CGC21_32995 (Carboxypeptidase Taq (M32) metallopeptidase family protein), Leishmania donovani [E9BB84]

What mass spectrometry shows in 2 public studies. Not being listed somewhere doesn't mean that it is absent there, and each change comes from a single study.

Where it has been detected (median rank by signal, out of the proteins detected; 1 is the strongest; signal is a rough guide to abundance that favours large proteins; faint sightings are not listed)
• axenic amastigotes — #57 of 2500 (1 study)
• cultured cells — #360 of 5600 (1 study)

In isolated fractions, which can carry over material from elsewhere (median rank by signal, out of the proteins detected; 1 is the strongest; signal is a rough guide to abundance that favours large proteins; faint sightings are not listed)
• cultured cells, culture medium — #150 of 630 (1 study)